== Sqrdl – Sulfide:quinone oxidoreductase, mitochondrial in Mus musculus ==

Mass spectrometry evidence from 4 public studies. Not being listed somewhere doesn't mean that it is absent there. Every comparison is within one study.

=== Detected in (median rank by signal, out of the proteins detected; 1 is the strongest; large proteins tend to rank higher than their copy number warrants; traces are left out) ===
cortical astrocytes [#530 of 6500 (1 study)]
feces [#490 of 990 (1 study)]
N9 microglia [#1300 of 6300 (1 study)]
NSC-34 cells [#2400 of 6300 (1 study)]
Hepa 1-6 cells [#2800 of 4500 (1 study)]

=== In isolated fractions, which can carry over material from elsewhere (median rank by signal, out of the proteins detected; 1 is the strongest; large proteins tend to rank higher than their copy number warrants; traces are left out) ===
pancreas, extracellular matrix-enriched fraction [#54 of 1200 (1 study)]